Title: NUP50 (Nucleoporin 50) in Gallus gallus

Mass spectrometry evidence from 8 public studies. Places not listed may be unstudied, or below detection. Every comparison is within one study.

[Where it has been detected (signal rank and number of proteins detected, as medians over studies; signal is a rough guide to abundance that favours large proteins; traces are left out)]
  DT40 cells: no. 1100 of 5100 (2 studies, 830 to 1300)
  midbrain: no. 1300 of 5800 (1 study)
  bursa of Fabricius (Gallus gallus with Reticuloendotheliosis virus): no. 2000 of 5600 (1 study)
  chondrogenic micromass culture: no. 2300 of 5900 (1 study)
  brain: no. 3000 of 6300 (1 study)
  liver: no. 3000 of 5300 (1 study)

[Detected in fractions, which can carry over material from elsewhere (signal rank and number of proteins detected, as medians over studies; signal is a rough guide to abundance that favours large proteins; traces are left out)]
  DT40 cells, chromatin: no. 470 of 4200 (1 study)

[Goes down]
  chondrogenic micromass cultures from chicken embryonic limb bud chondroprogenitor cells | day 6 vs day 1 of chondrogenic culture | 1.5× (n=3)

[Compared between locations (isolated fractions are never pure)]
  Gallus gallus embryo cells | migrasomes (collagen) vs cell body | 3.6× lower (n=3)
  Gallus gallus embryo cells | migrasomes (trypsin) vs cell body | 3.1× lower (n=2)